Title: Equus caballus COPS8 COP9 signalosome subunit 8 [A0A5F5PPL2]

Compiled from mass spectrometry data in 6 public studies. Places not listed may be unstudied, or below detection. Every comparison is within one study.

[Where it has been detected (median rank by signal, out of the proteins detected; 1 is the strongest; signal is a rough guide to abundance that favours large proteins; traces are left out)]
  right atrium  rank 1000 of 3900 (2 studies, 680 to 1400)
  left atrium  rank 950 of 3100 (3 studies, 680 to 1500)
  left ventricle  rank 1100 of 3600 (2 studies, 770 to 1400)
  superficial digital flexor tendon  rank 1300 of 4600 (1 study)
  deep digital flexor tendon  rank 1200 of 3900 (1 study)
  right ventricle  rank 1400 of 4600 (1 study)
  articular cartilage  rank 1200 of 3000 (1 study)
  common digital extensor tendon  rank 1400 of 3800 (1 study)
  myofibroblasts  rank 1900 of 3200 (1 study)